**Plod2 (Procollagen-lysine,2-oxoglutarate 5-dioxygenase 2) in Mus musculus**

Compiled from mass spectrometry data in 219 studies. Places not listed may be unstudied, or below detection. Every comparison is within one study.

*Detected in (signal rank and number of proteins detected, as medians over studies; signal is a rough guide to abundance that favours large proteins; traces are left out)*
  lung fibroblasts | rank 130 of 7100 (1 study)
  pericytes | rank 160 of 5000 (1 study)
  cardiac endothelial cells | rank 160 of 2100 (1 study)
  NCU10K cells | rank 230 of 3600 (1 study)
  skin fibroblasts | rank 280 of 5400 (1 study)
  pulmonary artery smooth muscle cells | rank 190 of 2200 (1 study)
  cortical astrocytes | rank 320 of 6500 (1 study)
  granulosa cells | rank 410 of 3200 (1 study)
  forepaw | rank 430 of 3500 (1 study)
  lymph node fibroblastic reticular cells | rank 410 of 2800 (1 study)
  B16-F10 cells | rank 680 of 7400 (1 study)
  embryo head | rank 720 of 7400 (1 study)
  tenocytes | rank 740 of 6200 (1 study)
  fibroblasts | rank 790 of 6400 (2 studies, 370 to 1200)
  podocytes | rank 760 of 5500 (2 studies, 250 to 1300)
  amniotic fluid | rank 240 of 530 (1 study)
  urine | rank 480 of 2000 (1 study)
  cardiac outflow tract | rank 960 of 6200 (1 study)
  EpH4 cells | rank 540 of 1800 (1 study)
  MEF cells | rank 930 of 5100 (1 study)
  E0771 cells | rank 1000 of 6000 (1 study)
  nucleus pulposus | rank 880 of 4300 (1 study)
  ovary | rank 1100 of 6900 (2 studies, 1000 to 1200)
  TtT/GF cells | rank 600 of 2000 (1 study)
  primary myoblasts | rank 1000 of 5000 (2 studies, 850 to 1200)
  KP-1 cells | rank 910 of 3600 (1 study)
  Hoxb8-FL cells | rank 780 of 2600 (1 study)
  calvarial osteoblasts | rank 1100 of 4800 (1 study)
  LLC cells | rank 1200 of 5500 (1 study)
  spinal cord neural stem cells | rank 1300 of 5400 (1 study)
  ascites | rank 690 of 1500 (2 studies, 580 to 790)
  embryonic fibroblasts | rank 1500 of 6400 (23 studies, middle half 850 to 1800)
  muscle stem cells | rank 1500 of 6900 (1 study)
  kidney medullary cells | rank 1200 of 4200 (1 study)
  Pfa1 embryonic fibroblasts | rank 990 of 2800 (1 study)
  CLU177 cells | rank 1200 of 4100 (1 study)
  ML-1 cells | rank 1600 of 7000 (1 study)
  blood plasma | rank 950 of 2400 (1 study)
  C2C12 cells | rank 1500 of 6100 (2 studies, 1100 to 1900)
  B16 cells | rank 1500 of 5600 (1 study)
  tail tendon | rank 990 of 2300 (1 study)
  T cells | rank 1800 of 7400 (1 study)
  MPC3 cells | rank 1100 of 2500 (1 study)
  glomeruli | rank 2100 of 9700 (1 study)
  NSC-34 cells | rank 1700 of 6300 (1 study)
  C2C12 myoblasts | rank 920 of 1700 (1 study)
  hematopoietic progenitor cells | rank 1900 of 6600 (1 study)
  lung tumor | rank 1800 of 5500 (1 study)
  somites | rank 2100 of 7500 (1 study)
  KPK cells | rank 1500 of 3700 (1 study)
  cerebrospinal fluid | rank 1200 of 2100 (2 studies, 1000 to 1300)
  C2C12 myotubes | rank 1600 of 3700 (4 studies, 570 to 2000)
  cochlea | rank 1000 of 1500 (1 study)
  head | rank 2100 of 5800 (1 study)
  NIH-3T3 cells | rank 1900 of 4900 (7 studies, 1100 to 3900)
  Neuro-2a cells | rank 2100 of 5200 (2 studies, 1800 to 2300)
  testis | rank 2500 of 7200 (3 studies, 1700 to 2800)
  N9 microglia | rank 2300 of 6300 (1 study)
  cytotoxic T cells | rank 2400 of 6600 (5 studies, 1600 to 3800)
  diaphragm | rank 2300 of 6100 (1 study)
  back skin | rank 1800 of 3600 (1 study)
  glomerulus | rank 1900 of 4200 (3 studies, 1900 to 2200)
  retinal progenitor cells | rank 2100 of 4700 (1 study)
  gastruloids | rank 2200 of 5000 (1 study)
  anterior presomitic mesoderm | rank 2700 of 7500 (1 study)
  tendon | rank 1500 of 2300 (1 study)
  mIMCD-3 cells | rank 2200 of 5100 (2 studies, 1400 to 3100)
  lung adenocarcinoma cells | rank 2300 of 5500 (1 study)
  blastocyst | rank 2200 of 5200 (2 studies, 1600 to 2900)
  embryo | rank 2300 of 5400 (2 studies)
  posterior presomitic mesoderm | rank 2700 of 7400 (1 study)
  immortalized bone marrow-derived macrophages | rank 2200 of 4800 (2 studies, 1200 to 3300)
  fetal liver HSPCs | rank 2000 of 3800 (1 study)
  Y1 cells | rank 1900 of 3400 (1 study)
  Pfa1 cells | rank 2200 of 4100 (1 study)
  spermatogonia | rank 2700 of 5900 (2 studies, 2200 to 3200)
  embryonic stem cells | rank 2500 of 5100 (18 studies, middle half 2000 to 3100)
  pancreatic cancer cells | rank 3100 of 7100 (1 study)
  kidney | rank 3300 of 8200 (3 studies, 2000 to 6700)
  bone marrow-derived macrophages | rank 3200 of 7200 (2 studies, 2400 to 4000)
  lens | rank 2100 of 3200 (1 study)
  CGR8 cells | rank 2900 of 6000 (1 study)
  Th17 cells | rank 3000 of 6000 (1 study)
  pancreatic epithelial cells | rank 2800 of 5400 (1 study)
  neural stem cells | rank 3100 of 6500 (2 studies, 1800 to 4500)
  bEnd.3 cells | rank 2900 of 5600 (1 study)
  colon epithelial cells | rank 2700 of 4700 (1 study)
  GT1-7 cells | rank 2600 of 4200 (1 study)
  thoracic aorta | rank 3900 of 7900 (1 study)
  cortical cultures | rank 2900 of 4200 (1 study)
  Th2 cells | rank 3800 of 7200 (2 studies, 3700 to 3900)
  lung | rank 3700 of 6600 (9 studies, middle half 2600 to 4000)
  neuroblastoma tumor | rank 4100 of 8200 (2 studies, 2900 to 5300)
  aorta | rank 3200 of 4800 (1 study)
  pluripotent stem cells | rank 3900 of 7000 (1 study)
  cultured microglia | rank 3900 of 7000 (1 study)
  spinal cord stem cell cultures | rank 4100 of 7700 (1 study)
  kidney tubules | rank 4000 of 6100 (2 studies, 3700 to 4300)
  kidney glomerulus | rank 4900 of 8800 (1 study)
  BV-2 cells | rank 4400 of 7100 (2 studies, 3200 to 5500)
  gonadal white adipocytes | rank 4600 of 7600 (1 study)
  colon | rank 5200 of 8800 (3 studies, 5200 to 5500)
  spleen | rank 5300 of 8300 (2 studies, 4300 to 6200)

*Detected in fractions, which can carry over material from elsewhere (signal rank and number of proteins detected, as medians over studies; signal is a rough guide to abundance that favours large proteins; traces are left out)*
  primary myoblasts, cytoplasm | rank 170 of 3800 (1 study)
  Engelbreth-Holm-Swarm sarcoma, extracellular matrix | rank 120 of 1600 (1 study)
  embryonic fibroblasts, membranes | rank 240 of 3700 (1 study)
  small intestinal epithelial cells, membranes | rank 490 of 6400 (1 study)
  Matrigel, extracellular matrix | rank 130 of 460 (1 study)
  cancer-associated fibroblasts, culture medium | rank 380 of 3400 (1 study)
  astrocytes, culture medium | rank 420 of 3400 (1 study)
  MC38 cells, culture medium | rank 340 of 1800 (1 study)
  brown adipocytes, mitochondria | rank 480 of 3200 (1 study)
  brain endothelial cells, culture medium | rank 500 of 2000 (1 study)
  bone marrow, membranes | rank 1100 of 8900 (1 study)
  embryonic stem cells, nucleus | rank 740 of 4200 (1 study)
  pancreatic cancer cells, culture medium | rank 760 of 2800 (1 study)
  mesothelial cells, membranes | rank 1100 of 6000 (1 study)
  8661 pancreatic cancer cells, culture medium | rank 770 of 2600 (1 study)
  E0771 LM2 cells, plasma membrane | rank 890 of 3300 (1 study)
  C2C12 cells, cytoplasm | rank 1400 of 6900 (1 study)
  small intestinal epithelial cells, cytosol | rank 1400 of 4900 (1 study)

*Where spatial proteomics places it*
  endoplasmic reticulum | kidney
  endoplasmic reticulum and golgi apparatus | E14TG2a cells

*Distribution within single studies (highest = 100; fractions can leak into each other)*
  podocytes 100, mesangial cells 15
  cultured microglia 100, BV-2 cells 35
  fractions of 4T1 cells: motile vesicles 100, blebbisomes 20, 2800 g pellet 18, small extracellular vesicles 15, down to large extracellular vesicles 6

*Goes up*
  Lactobacillus reuteri lysate vs untreated, day 2 of differentiation — 3T3-L1 adipocytes differentiated in culture — 1.9-fold (n=4)
  Lactobacillus reuteri lysate vs untreated, day 8 of differentiation — 3T3-L1 adipocytes differentiated in culture — 5.5-fold (n=4)
  trametinib plus nintedanib (7 days) vs untreated — secreted proteins in concentrated culture supernatant of mouse 9091 pancreatic cancer cells — 2.2-fold (n=3)
  angiotensin II infusion vs no angiotensin II, in control mice — whole aorta of Srf-floxed mice treated with tamoxifen — 2.6-fold (n=6)
  Compound 27 Elovl1 inhibitor (5 days) vs vehicle — cytoplasmic fraction of bone marrow cells from INR leukemic mice co-cultured with bone marrow endothelial cells — 2-fold (n=3)
  Compound 27 Elovl1 inhibitor (7 days) vs vehicle — membrane fraction of bone marrow cells from INR leukemic mice co-cultured with bone marrow endothelial cells — 2-fold (n=3)
  AICAR (0.5 mM, 6 h) vs untreated — conditioned serum-free medium of differentiated C2C12 myotubes — 2-fold (n=5)
  24 h starvation vs untreated — cultured Kras-driven mouse cancer cells (PMXS vector control line) — 1.5-fold (n=3)
  CD3/CD28 activation for 48 h vs non-stimulated, empty vector — primary CD4+ T cells from mice transduced with an empty vector — 2.1-fold (n=4)
  Dot1l knockout vs wild type — mouse CD8 T cells activated and expanded in culture for 8 days — 4-fold (n=4)
  SGC-0946 vs DMSO — mouse CD8 T cells activated and expanded in culture for 8 days — 2.7-fold (n=4)
  CD3/CD28 stimulation for 48 h vs not stimulated, Foxk1 knockout — CD8+ T cells from wild-type mice — quantified only in KO 48 h (n=4)
  DSS colitis vs untreated — FFPE colon tissue of mice — quantified only in DSS (n=3)
  ZNG1 mutant vs wild type, both with Beng50 — cultured mouse cells with mutant ZNG1 vs cultured mouse cells with wild-type ZNG1 — 2.6-fold (n=4)
  Hpb infection (day 14) vs naive, in control mice — duodenum of adult MCPT5WT x ST2f/f littermate control mice — 7.6-fold (n=4)
  serum/LIF steady state vs 2iL ground state — mouse E14Tg2a embryonic stem cells — 3.6-fold (n=3)
  epiblast-like stem cells (72 h) vs 2iL ground state — mouse E14Tg2a embryonic stem cells — 2-fold (n=3)
  2iL to serum/LIF for 1 day vs 2iL — mouse E14Tg2a embryonic stem cells — 1.8-fold (n=3)
  2iL to serum/LIF for 3 days vs 2iL — mouse E14Tg2a embryonic stem cells — 4-fold (n=3); this study has 2 more such comparisons
  hypoxia (2% O2, 48 h) vs normoxia (20% O2) — mouse E14 embryonic stem cells cultured without feeders — 2-fold (n=2)
  hypoxia (2% O2, 7 days) vs normoxia (20% O2) — mouse E14 embryonic stem cells cultured without feeders — 3.3-fold (n=2)
  Lsd1 knockout vs wild type — mouse CCE embryonic stem cells — 1.3-fold (n=4)
  4 weeks high-fat diet then 4 weeks chow vs 8 weeks regular chow — epididymal visceral white adipose tissue of mice — 5.2-fold (n=5)
  nephrin immunization vs PBS control — isolated glomeruli from kidneys of mice — 3.3-fold (n=6)
  Lrrc58 siRNA B vs scramble siRNA — primary hepatocytes isolated from mouse liver, cultured — 1.4-fold (n=5)
  Pam3CSK4 priming then transfected lipid IVa vs untreated — immortalized bone-marrow-derived macrophages from mice — 1.5-fold (n=3)
  sepsis-associated acute kidney injury vs sepsis without kidney injury, both 24 h after LPS — kidney of adult male C57BL/6 mice — 1.6-fold (n=6)
  ischemia-reperfusion injury vs sham, both on control diet — kidney of male mice — 1.7-fold (n=3)
  liver-specific Uox knockout vs control — kidney of mice with hepatocyte-specific Uox deletion and control mice — 1.6-fold (n=6)
  anti-THSD7A IgG vs control IgG, in wild-type mice — isolated glomeruli of mice — 3.1-fold (n=7)
  CDAHFD vs regular chow — liver of mice — quantified only in CDAHFD (n=6)
  hepatocyte Tsc1 knockout with RagA GTP vs wild type — livers of adult female mice after 24 h fasting — 3.3-fold (n=4)
  bleomycin (21 days) vs PBS, in wild type — lung of adult C57BL/6J mice — 1.3-fold (n=3)
  osmotic stress (sucrose 450 mosm/L, 24 h) vs control medium, both mock transfected — mouse embryonic fibroblast (MEF) cells — 1.6-fold (n=5)
  osmotic stress (sucrose 450 mosm/L, 24 h) vs control medium, both Bpgm knockdown — mouse embryonic fibroblast (MEF) cells — 1.6-fold (n=5)
  hypoxia vs normoxia — mouse inner medullary collecting duct mIMCD-3 cells — 3-fold (n=3)
  anoxia vs normoxia, both in soft collagen matrix — NIH 3T3 mouse fibroblasts embedded in 3D collagen type I matrices — 4.4-fold (n=3)
  anoxia vs normoxia, both in stiff collagen matrix — NIH 3T3 mouse fibroblasts embedded in 3D collagen type I matrices — 3.8-fold (n=3)
  cerulein-induced acute pancreatitis vs sham — pancreas of mice — quantified only in AP (n=6)
  ERK inhibitor (24 h) vs DMSO — primary myoblasts isolated from mouse gastrocnemius muscle and expanded in culture — 1.5-fold (n=3)
  DMXAA (4 h) vs DMSO — serum-free conditioned medium of mouse RAW264.7 macrophage cells — 2.9-fold (n=3)
  Pkp2 conditional knockout vs control — right ventricle of mice — 1.5-fold (n=5)
  spared nerve injury vs sham surgery, 14 days after — sciatic nerve of 4-week-old male mice — 1.6-fold (n=6)
  cold (5 °C) vs thermoneutral (30 °C), 3 weeks — subcutaneous white adipose tissue of male C57BL/6J mice — 1.8-fold (n=5)
  hypoxia vs normoxia, wild type — murine T cells — 1.8-fold (n=4)

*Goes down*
  day 15 vs day 13 — amniotic fluid of mouse fetuses — 8.2-fold (n=3)
  day 17 vs day 11 — amniotic fluid of mouse fetuses — 5.4-fold (n=3)
  FOXO inhibitor vs none, both under mTOR inhibitor for 5 days — single pre-implantation mouse embryos — 3-fold (n=4)
  CPT1 inhibitor vs none, both under mTOR inhibitor for 5 days — single pre-implantation mouse embryos — 2-fold (n=4)
  FOXO inhibitor vs none, both with L-carnitine under mTOR inhibitor for 2 days — single pre-implantation mouse embryos — 1.8-fold (n=4)
  FOXO inhibitor vs none, both with L-carnitine under mTOR inhibitor for 5 days — single pre-implantation mouse embryos — 8.2-fold (n=5)
  sorafenib vs DMSO — C2C12 mouse myotubes — 3.9-fold (n=3)
  PD184352 (2 uM) vs no inhibitor, both GP33-stimulated for 24 h — CD8 T cells sorted from lymph nodes of P14 TCR-transgenic mice after in vitro peptide stimulation — 2.3-fold (n=3)
  Usp30 knockout vs wild type, IL-2 maintained — in vitro activated cytotoxic T lymphocytes from mouse, maintained in IL-2 — 3.3-fold (n=4)
  Usp30 knockout vs wild type, both restimulated with anti-CD3 for 4.5 h — in vitro activated cytotoxic T lymphocytes from mouse, maintained in IL-2 — 3.5-fold (n=4)
  Usp30 knockout vs wild type, both restimulated with anti-CD3 for 4.5 h plus cycloheximide — in vitro activated cytotoxic T lymphocytes from mouse, maintained in IL-2 — 2.9-fold (n=4)
  oxaliplatin (50 uM, 48 h) vs vehicle — cultured dorsal root ganglion explants of adult wild-type mice — 3-fold (n=4)
  oxaliplatin (25 uM, 48 h) vs vehicle — cultured dorsal root ganglion explants of adult wild-type mice — 2.1-fold (n=4)
  day 3 vs day 0 of reprogramming, wild-type — mouse embryonic fibroblasts and early iPSC colonies during reprogramming with Yamanaka factors — 1.7-fold (n=3)
  day 3 vs day 0 of reprogramming, CYLD-deficient — mouse embryonic fibroblasts and early iPSC colonies during reprogramming with Yamanaka factors — 2-fold (n=3)
  Clpp knockout vs control, both with non-targeting siRNA — immortalized mouse embryonic fibroblasts — 1.7-fold (n=3)
  Lonp1 siRNA knockdown (48 h) vs non-targeting siRNA — immortalized mouse embryonic fibroblasts — 1.6-fold (n=3)
  Clpp knockout plus Lonp1 knockdown vs control — immortalized mouse embryonic fibroblasts — 1.6-fold (n=3)
  wild-type LSD1 rescue vs Lsd1 knockout — mouse CCE embryonic stem cells — 1.3-fold (n=4)
  48 h vs 0 h — mouse embryonic stem cell-derived gastruloids — 1.8-fold (n=3)
  72 h vs 0 h — mouse embryonic stem cell-derived gastruloids — 1.8-fold (n=3)
  96 h vs 0 h — mouse embryonic stem cell-derived gastruloids — 1.6-fold (n=3)
  4 weeks vs 1 week of age — kidney of C57BL/6J mice — 2.6-fold (n=10)
  Slc33a1 knockout with empty vector vs Slc33a1 cDNA add-back — Slc33a1 knockout KPK mouse lung cancer cells — 1.8-fold (n=3)
  Slc6a6 (TauT) knockout vs wild type — Lin-negative leukemia stem cells sorted from spleens of leukemic mice — 1.6-fold (n=5)
  low arginine vs normal arginine medium, both with DMSO — mouse MBEC4 brain microvascular endothelial cells — 1.8-fold (n=3)
  Ndufs4 knockout vs non-targeting control — allograft tumors of mouse melanoma cells grown in C57BL/6 mice — 2-fold (n=4)
  cycloheximide vs control — mouse NIH/3T3 fibroblasts — 1.7-fold (n=4)
  BB94 vs DMSO — conditioned medium of cultured pancreatic cancer cells derived from KPCP mouse tumors — 2.2-fold (n=3)
  siRNA knockdown vs negative control siRNA — cultured NG2-positive pericytes from mouse skin — 1.8-fold (n=3)
  early pachytene vs zygotene spermatocytes — sorted male germ cells from mouse testis — 1.5-fold (n=3)
  early diplotene vs late pachytene spermatocytes — sorted male germ cells from mouse testis — quantified only in Late pachytene (n=3)
  retinoic acid (36 h) vs untreated — in vitro cultured undifferentiated spermatogonia from mouse testis — 1.3-fold (n=3)
  4 weeks vs 1 week of age — spleen of C57BL/6J mice — 2.6-fold (n=10)
  8 weeks vs 4 weeks of age — spleen of C57BL/6J mice — 1.8-fold (n=10)

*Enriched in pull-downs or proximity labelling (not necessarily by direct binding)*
  Biotin-pd7SK pull-down vs scrambled Biotin-scr control — streptavidin pull-downs with biotinylated RNA oligonucleotides from lysate of mouse NSC-34 cells — 3.3-fold (n=3)

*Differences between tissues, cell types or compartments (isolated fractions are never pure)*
  MoVes vs small EVs — extracellular vesicles from mouse 4T1 breast cancer cells — 7.3-fold higher (n=3)
  MoVes vs large EVs — extracellular vesicles from mouse 4T1 breast cancer cells — 14-fold higher (n=3)
  cTECs vs mTECs — Mus musculus — 1.3-fold lower (n=3)
  podocytes vs endothelial cells — Mus musculus — 7.8-fold higher (n=5)
  somites vs anterior PSM at timepoint 1 — Mus musculus — 1.5-fold higher (n=4)
  somites vs anterior PSM at timepoint 2 — Mus musculus — 1.6-fold higher (n=4)